RPS4 – Small ribosomal subunit protein eS4, Equus caballus [P55832]

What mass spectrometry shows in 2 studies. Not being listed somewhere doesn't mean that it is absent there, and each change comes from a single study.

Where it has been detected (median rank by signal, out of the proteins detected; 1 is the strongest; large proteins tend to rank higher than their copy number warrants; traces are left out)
endometrium  no. 270 of 2000 (1 study)
left atrium  no. 800 of 3100 (1 study)
left ventricle  no. 890 of 2700 (1 study)
right atrium  no. 1000 of 3000 (1 study)